**Cationic metabolites in gastrocnemius muscle of control male C57BL/6J mice**

Gastrocnemius muscle was taken from 11-week-old male C57BL/6J mice kept under standard conditions, snap-frozen, and extracted for polar metabolites. The extracts were analysed by capillary electrophoresis time-of-flight mass spectrometry in positive mode, which captures amines, amino acids and other cations.

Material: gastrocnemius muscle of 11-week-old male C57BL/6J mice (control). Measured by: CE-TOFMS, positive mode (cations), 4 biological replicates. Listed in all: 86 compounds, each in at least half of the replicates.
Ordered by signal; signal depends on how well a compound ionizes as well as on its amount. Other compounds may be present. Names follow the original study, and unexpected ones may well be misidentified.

  Creatine
  Taurine
  Carnosine
  Alanine
  Glycine
  Glutamine
  Homocarnosine
  Glutamic acid
  Lysine
  Glutathione
  Carnitine
  O-Acetylcarnitine
  Valine
  Proline
  Hydroxyproline
  Glutathione disulfide
  Arginine
  Leucine
  Threonine
  Serine
  Isoleucine
  Aspartic acid
  Choline
  Histidine
  Tyrosine
  Nicotinamide
  3-Hydroxypropionic acid
  Phenylalanine
  Citrulline
  Betaine
  Methionine
  beta-Alanine
  Creatinine
  gamma-Butyrobetaine
  Hypotaurine
  Asparagine
  Ornithine
  Spermidine
  Stachydrine
  Tryptophan
  Phosphorylcholine
  Spermine
  1-Methylhistidine or 3-Methylhistidine
  Glycerophosphocholine
  Histamine
  N6,N6,N6-Trimethyllysine
  Sarcosine
  Pipecolic acid
  Crotonic acid
  2-Aminoisobutyric acid
  Carboxymethyllysine
  N5-Ethylglutamine
  S-Adenosylmethionine
  Trimethylamine N-oxide
  Inosine
  Dimethylglycine
  2-Aminoadipic acid
  Adenosine
  Glutaconic acid or Itaconic acid or Citraconic acid
  S-Lactoylglutathione
  Gly-Asp
  Pyridoxamine 5'-phosphate
  Hypoxanthine
  Methylguanidine
  5-Hydroxylysine
  Guanidoacetic acid
  beta-Alanyl-lysine
  ADMA
  Adenine
  Ser-Glu
  N-Methylalanine
  Argininosuccinic acid
  Putrescine
  Cystathionine
  4-Guanidinobutyric acid
  GABA
  1-Aminocyclopropane-1-carboxylic acid or Homoserine lactone
  1-Methylnicotinamide
  Cytidine
  N-Methylarginine
  SDMA
  1-Methylhistamine
  N-Methylglutamic acid	found in 3 of 4
  Deoxycytidine
  1-Methyladenosine
  Tyramine

Creatine leads by a wide margin, followed by taurine and the histidine dipeptide carnosine, which buffers acid in working muscle; homocarnosine ranks seventh. Free amino acids such as alanine, glycine, glutamine and glutamate, together with glutathione and carnitine, fill out the upper ranks.